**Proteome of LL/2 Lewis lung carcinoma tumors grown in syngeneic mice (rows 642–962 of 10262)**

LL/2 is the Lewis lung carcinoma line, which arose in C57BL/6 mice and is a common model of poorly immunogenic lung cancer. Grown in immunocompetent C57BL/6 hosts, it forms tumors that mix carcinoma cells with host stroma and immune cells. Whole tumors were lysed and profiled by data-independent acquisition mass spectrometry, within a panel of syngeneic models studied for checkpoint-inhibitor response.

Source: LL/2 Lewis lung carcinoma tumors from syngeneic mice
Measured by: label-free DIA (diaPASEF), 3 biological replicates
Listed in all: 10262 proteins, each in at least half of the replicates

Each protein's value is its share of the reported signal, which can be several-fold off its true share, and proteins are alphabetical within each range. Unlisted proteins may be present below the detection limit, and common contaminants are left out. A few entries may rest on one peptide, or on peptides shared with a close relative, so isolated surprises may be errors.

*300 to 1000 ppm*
gene name,description
Psmc4,26S proteasome regulatory subunit 6B

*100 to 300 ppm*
gene,protein name
Abcf1,ATP-binding cassette sub-family F member 1
Acaa2,"3-ketoacyl-CoA thiolase, mitochondrial"
Acads,"Short-chain specific acyl-CoA dehydrogenase, mitochondrial"
Acat2,"Acetyl-CoA acetyltransferase, cytosolic"
Acly,ATP-citrate synthase
Acot7,Cytosolic acyl coenzyme A thioester hydrolase
Acot9,"Acyl-coenzyme A thioesterase 9, mitochondrial"
Actr5,Actin-related protein 5
Adh5,Alcohol dehydrogenase class-3
Adss2,Adenylosuccinate synthetase isozyme 2
Agk,"Acylglycerol kinase, mitochondrial"
Aifm1,"Apoptosis-inducing factor 1, mitochondrial"
Aldh3a2,Aldehyde dehydrogenase family 3 member A2
Anpep,Aminopeptidase N
Anxa7,Annexin A7
Ap2a1,AP-2 complex subunit alpha-1
Ap2a2,AP-2 complex subunit alpha-2
Ap2b1,AP-2 complex subunit beta
Apex1,DNA repair nuclease/redox regulator APEX1
Apmap,Adipocyte plasma membrane-associated protein
Apoo,MICOS complex subunit Mic26
Apool,MICOS complex subunit Mic27
Aqp1,Aquaporin-1
Arcn1,Coatomer subunit delta
Arf6,ADP-ribosylation factor 6
Arhgap1,Rho GTPase-activating protein 1
Arhgdib,Rho GDP-dissociation inhibitor 2
Arl1,ADP-ribosylation factor-like protein 1
Arl8a,ADP-ribosylation factor-like protein 8A
Arpc3,Actin-related protein 2/3 complex subunit 3
Atp5pf,"ATP synthase peripheral stalk subunit F6, mitochondrial"
Atp6v1a,V-type proton ATPase catalytic subunit A
Atp6v1b2,"V-type proton ATPase subunit B, brain isoform"
Bak1,Bcl-2 homologous antagonist/killer
Blvrb,Flavin reductase (NADPH)
Bri3bp,BRI3-binding protein
Bzw2,eIF5-mimic protein 1
Capn1,Calpain-1 catalytic subunit
Capn2,Calpain-2 catalytic subunit
Casp3,Caspase-3
Cat,Catalase
Cav1,Caveolin-1
Cbx3,Chromobox protein homolog 3
Cd109,CD109 antigen
Cd44,CD44 antigen
Cd68,Macrosialin
Cdc42,Cell division control protein 42 homolog
Cdk1,Cyclin-dependent kinase 1
Chmp4b,Charged multivesicular body protein 4b
Ckb,Creatine kinase B-type
Cldn10,Claudin-10
Cndp2,Cytosolic non-specific dipeptidase
Cnpy2,Protein canopy homolog 2
Col4a3,Collagen alpha-3(IV) chain
Col6a2,Collagen alpha-2(VI) chain
Copb2,Coatomer subunit beta'
Coro1a,Coronin-1A
Cotl1,Coactosin-like protein
Cox6a1,"Cytochrome c oxidase subunit 6A1, mitochondrial"
Cp,Ceruloplasmin
Cpne3,Copine-3
Cse1l,Exportin-2
Cstb,Cystatin-B
Ctbp1,C-terminal-binding protein 1
Ctsc,Dipeptidyl peptidase 1
Ctsz,Cathepsin Z
Cybb,NADPH oxidase 2
Cyp20a1,Cytochrome P450 20A1
Cyp51a1,Lanosterol 14-alpha demethylase
Dbi,Acyl-CoA-binding protein
Ddb1,DNA damage-binding protein 1
Ddx18,ATP-dependent RNA helicase DDX18
Ddx24,ATP-dependent RNA helicase DDX24
Ddx39a,ATP-dependent RNA helicase DDX39A
Decr1,"2,4-dienoyl-CoA reductase [(3E)-enoyl-CoA-producing], mitochondrial"
Dnm2,Dynamin-2
Dnpep,Aspartyl aminopeptidase
Dpy30,Protein dpy-30 homolog
Dpysl3,Dihydropyrimidinase-related protein 3
Dstn,Destrin
Dut,Deoxyuridine 5'-triphosphate nucleotidohydrolase
Efhd2,EF-hand domain-containing protein D2
Ehd3,EH domain-containing protein 3
Ehd4,EH domain-containing protein 4
Eif1,Eukaryotic translation initiation factor 1
Eif2s2,Eukaryotic translation initiation factor 2 subunit 2
Eif3a,Eukaryotic translation initiation factor 3 subunit A
Eif3b,Eukaryotic translation initiation factor 3 subunit B
Eif3h,Eukaryotic translation initiation factor 3 subunit H
Eif4e,Eukaryotic translation initiation factor 4E
Eif4h,Eukaryotic translation initiation factor 4H
Elavl2,ELAV-like protein 2
Emb,Embigin
Emd,Emerin
Eprs1,Bifunctional glutamate/proline--tRNA ligase
Eral1,"GTPase Era, mitochondrial"
Erap1,Endoplasmic reticulum aminopeptidase 1
Ergic1,Endoplasmic reticulum-Golgi intermediate compartment protein 1
Erp44,Endoplasmic reticulum resident protein 44
Etfdh,"Electron transfer flavoprotein-ubiquinone oxidoreductase, mitochondrial"
Ethe1,"Persulfide dioxygenase ETHE1, mitochondrial"
Ezr,Ezrin
Faf2,FAS-associated factor 2
Fbn1,Fibrillin-1
Fbxl22,F-box and leucine-rich protein 22
Fdps,Farnesyl pyrophosphate synthase
Fen1,Flap endonuclease 1
Fkbp3,Peptidyl-prolyl cis-trans isomerase FKBP3
Fundc2,FUN14 domain-containing protein 2
G3bp1,Ras GTPase-activating protein-binding protein 1
Galk1,Galactokinase
Gars1,Glycine--tRNA ligase
Gart,Trifunctional purine biosynthetic protein adenosine-3
Gcn1,Stalled ribosome sensor GCN1
Gda,Guanine deaminase
Glo1,Lactoylglutathione lyase
Gnai3,Guanine nucleotide-binding protein G(i) subunit alpha-3
Gnas,Guanine nucleotide-binding protein G(s) subunit alpha isoforms short
Gsr,"Glutathione reductase, mitochondrial"
H1-5,Histone H1.5
H2-Ab1,"H-2 class II histocompatibility antigen, A beta chain"
H2-DMb1,"Class II histocompatibility antigen, M beta 1 chain"
H2-K1,"H-2 class I histocompatibility antigen, K-B alpha chain"
Hadh,"Hydroxyacyl-coenzyme A dehydrogenase, mitochondrial"
Hdgfl2,Hepatoma-derived growth factor-related protein 2
Hk1,Hexokinase-1
Hmgb1,High mobility group protein B1
Hmox2,Heme oxygenase 2
Hpca,Neuron-specific calcium-binding protein hippocalcin
Hprt1,Hypoxanthine-guanine phosphoribosyltransferase
Hsph1,Heat shock protein 105 kDa
Htra2,"Serine protease HTRA2, mitochondrial"
Iars1,"Isoleucine--tRNA ligase, cytoplasmic"
Iars2,"Isoleucine--tRNA ligase, mitochondrial"
Ier3ip1,Immediate early response 3-interacting protein 1
Igf2bp2,Insulin-like growth factor 2 mRNA-binding protein 2
Impa1,Inositol monophosphatase 1
Impdh2,Inosine-5'-monophosphate dehydrogenase 2
Ina,Alpha-internexin
Ipo4,Importin-4
Ipo5,Importin-5
Ipo7,Importin-7
Irgm1,Immunity-related GTPase family M protein 1
Kars1,Lysine--tRNA ligase
Kit,Mast/stem cell growth factor receptor Kit
Kpna2,Importin subunit alpha-1
Krt19,"Keratin, type I cytoskeletal 19"
Lamb1,Laminin subunit beta-1
Lamp1,Lysosome-associated membrane glycoprotein 1
Ldlr,Low-density lipoprotein receptor
Lgmn,Legumain
Lsm3,U6 snRNA-associated Sm-like protein LSm3
Macroh2a1,Core histone macro-H2A.1
Magoh/Magohb,Protein mago nashi homolog
Mapk1,Mitogen-activated protein kinase 1
Mat2b,Methionine adenosyltransferase 2 subunit beta
Mcm3,DNA replication licensing factor MCM3
Mcm5,DNA replication licensing factor MCM5
Mcm7,DNA replication licensing factor MCM7
Mrto4,mRNA turnover protein 4 homolog
Mtarc2,Mitochondrial amidoxime reducing component 2
Mtpn,Myotrophin
Mtx1,Metaxin-1
Myadm,Myeloid-associated differentiation marker
Myo1c,Unconventional myosin-Ic
Naa15,"N-alpha-acetyltransferase 15, NatA auxiliary subunit"
Nampt,Nicotinamide phosphoribosyltransferase
Naxe,NAD(P)H-hydrate epimerase
Ncstn,Nicastrin
Ndufa10,"NADH dehydrogenase [ubiquinone] 1 alpha subcomplex subunit 10, mitochondrial"
Ndufa2,NADH dehydrogenase [ubiquinone] 1 alpha subcomplex subunit 2
Ndufa4,Cytochrome c oxidase subunit NDUFA4
Ndufa8,NADH dehydrogenase [ubiquinone] 1 alpha subcomplex subunit 8
Ndufa9,"NADH dehydrogenase [ubiquinone] 1 alpha subcomplex subunit 9, mitochondrial"
Ndufaf2,NADH dehydrogenase [ubiquinone] 1 alpha subcomplex assembly factor 2
Ndufb5,"NADH dehydrogenase [ubiquinone] 1 beta subcomplex subunit 5, mitochondrial"
Ndufc2,NADH dehydrogenase [ubiquinone] 1 subunit C2
Ndufs8,"NADH dehydrogenase [ubiquinone] iron-sulfur protein 8, mitochondrial"
Ndufv1,"NADH dehydrogenase [ubiquinone] flavoprotein 1, mitochondrial"
Ngp,Neutrophilic granule protein
Niban1,Protein Niban 1
Nid1,Nidogen-1
Nomo1,BOS complex subunit NOMO1
Nras,GTPase NRas
Nsdhl,"Sterol-4-alpha-carboxylate 3-dehydrogenase, decarboxylating"
Nsf,Vesicle-fusing ATPase
Nucb1,Nucleobindin-1
Ola1,Obg-like ATPase 1
Otub1,Ubiquitin thioesterase OTUB1
P4ha1,Prolyl 4-hydroxylase subunit alpha-1
Pafah1b1,Platelet-activating factor acetylhydrolase IB subunit beta
Pafah1b2,Platelet-activating factor acetylhydrolase IB subunit alpha2
Pafah1b3,Platelet-activating factor acetylhydrolase IB subunit alpha1
Parp1,Poly [ADP-ribose] polymerase 1
Pdhb,"Pyruvate dehydrogenase E1 component subunit beta, mitochondrial"
Pdlim1,PDZ and LIM domain protein 1
Pes1,Pescadillo homolog
Pfkl,"ATP-dependent 6-phosphofructokinase, liver type"
Pfkp,"ATP-dependent 6-phosphofructokinase, platelet type"
Phlpp2,PH domain leucine-rich repeat-containing protein phosphatase 2
Pitrm1,"Presequence protease, mitochondrial"
Plgrkt,Plasminogen receptor (KT)
Pmpca,Mitochondrial-processing peptidase subunit alpha
Pmpcb,Mitochondrial-processing peptidase subunit beta
Pnp,Purine nucleoside phosphorylase
Pnpt1,"Polyribonucleotide nucleotidyltransferase 1, mitochondrial"
Ppa1,Inorganic pyrophosphatase
Ppm1g,Protein phosphatase 1G
Ppp1ca,Serine/threonine-protein phosphatase PP1-alpha catalytic subunit
Prdx4,Peroxiredoxin-4
Prep,Prolyl endopeptidase
Psma1,Proteasome subunit alpha type-1
Psma3,Proteasome subunit alpha type-3
Psma5,Proteasome subunit alpha type-5
Psmb1,Proteasome subunit beta type-1
Psmb2,Proteasome subunit beta type-2
Psmb6,Proteasome subunit beta type-6
Psmb8,Proteasome subunit beta type-8
Psmc1,26S proteasome regulatory subunit 4
Psmc2,26S proteasome regulatory subunit 7
Psmc6,26S proteasome regulatory subunit 10B
Psmd6,26S proteasome non-ATPase regulatory subunit 6
Psmd7,26S proteasome non-ATPase regulatory subunit 7
Psme2,Proteasome activator complex subunit 2
Ptbp2,Polypyrimidine tract-binding protein 2
Ptprc,Receptor-type tyrosine-protein phosphatase C
Puf60,Poly(U)-binding-splicing factor PUF60
Pzp,Pregnancy zone protein
Qars1,Glutamine--tRNA ligase
Rab18,Ras-related protein Rab-18
Rab21,Ras-related protein Rab-21
Radil,Ras-associating and dilute domain-containing protein
Raly,RNA-binding protein Raly
Rap2a,Ras-related protein Rap-2a
Rars1,"Arginine--tRNA ligase, cytoplasmic"
Rbm39,RNA-binding protein 39
Reep5,Receptor expression-enhancing protein 5
Rer1,Protein RER1
Rhog,Rho-related GTP-binding protein RhoG
Rnpep,Aminopeptidase B
Rpl21,Large ribosomal subunit protein eL21
Rpl29,Large ribosomal subunit protein eL29
Rpl36a,Large ribosomal subunit protein eL42
Rpl9,Large ribosomal subunit protein uL6
Rplp1,Large ribosomal subunit protein P1
Rps15,Small ribosomal subunit protein uS19
Rps27l,Small ribosomal subunit protein eS27-like
Rrbp1,Ribosome-binding protein 1
Rrp9,U3 small nucleolar RNA-interacting protein 2
S100a9,Protein S100-A9
Sarnp,SAP domain-containing ribonucleoprotein
Sars1,"Serine--tRNA ligase, cytoplasmic"
Scp2,Sterol carrier protein 2
Sdhc,"Succinate dehydrogenase cytochrome b560 subunit, mitochondrial"
Sec62,Translocation protein SEC62
Sec63,Translocation protein SEC63 homolog
Selenoi,Ethanolaminephosphotransferase 1
Septin11,Septin-11
Serpinb6,Serpin B6
Sf3a3,Splicing factor 3A subunit 3
Skp1,S-phase kinase-associated protein 1
Slc16a3,Monocarboxylate transporter 4
Slc2a1,"Solute carrier family 2, facilitated glucose transporter member 1"
Snrnp200,U5 small nuclear ribonucleoprotein 200 kDa helicase
Snrpd1,Small nuclear ribonucleoprotein Sm D1
Snx2,Sorting nexin-2
Snx3,Sorting nexin-3
Snx5,Sorting nexin-5
Snx6,Sorting nexin-6
Snx9,Sorting nexin-9
Spata16,Spermatogenesis-associated protein 16
Spcs3,Signal peptidase complex subunit 3
Spr,Sepiapterin reductase
Sptan1,"Spectrin alpha chain, non-erythrocytic 1"
Sptb,"Spectrin beta chain, erythrocytic"
Sri,Sorcin
Srprb,Signal recognition particle receptor subunit beta
Srrt,Serrate RNA effector molecule homolog
Srsf10,Serine/arginine-rich splicing factor 10
Ssr3,Translocon-associated protein subunit gamma
St13,Hsc70-interacting protein
Stat1,Signal transducer and activator of transcription 1
Steap3,Metalloreductase STEAP3
Strap,Serine-threonine kinase receptor-associated protein
Sub1,Activated RNA polymerase II transcriptional coactivator p15
Sucla2,"Succinate--CoA ligase [ADP-forming] subunit beta, mitochondrial"
Syngr2,Synaptogyrin-2
Tap1,Antigen peptide transporter 1
Tent4b,Terminal nucleotidyltransferase 4B
Timm10,Mitochondrial import inner membrane translocase subunit Tim10
Tm9sf2,Transmembrane 9 superfamily member 2
Tm9sf3,Transmembrane 9 superfamily member 3
Tm9sf4,Transmembrane 9 superfamily member 4
Tmed2,Transmembrane emp24 domain-containing protein 2
Tmed5,Transmembrane emp24 domain-containing protein 5
Tmem33,Transmembrane protein 33
Tmod3,Tropomodulin-3
Tmx3,Protein disulfide-isomerase TMX3
Top1,DNA topoisomerase 1
Top2b,DNA topoisomerase 2-beta
Tpp2,Tripeptidyl-peptidase 2
Tpr,Nucleoprotein TPR
Tpt1,Translationally-controlled tumor protein
Trap1,"Heat shock protein 75 kDa, mitochondrial"
Tsn,Translin
Txndc17,Thioredoxin domain-containing protein 17
Txnrd1,"Thioredoxin reductase 1, cytoplasmic"
U2af1,Splicing factor U2AF 35 kDa subunit
Ube2i,SUMO-conjugating enzyme UBC9
Ube2k,Ubiquitin-conjugating enzyme E2 K
Ube2l3,Ubiquitin-conjugating enzyme E2 L3
Ugt1a7,UDP-glucuronosyltransferase 1A7
Uqcrb,Cytochrome b-c1 complex subunit 7
Uqcrh,"Cytochrome b-c1 complex subunit 6, mitochondrial"
Usp14,Ubiquitin carboxyl-terminal hydrolase 14
Vamp3,Vesicle-associated membrane protein 3
Vav1,Proto-oncogene vav
Vps29,Vacuolar protein sorting-associated protein 29
Vps35,Vacuolar protein sorting-associated protein 35
Wdr43,WD repeat-containing protein 43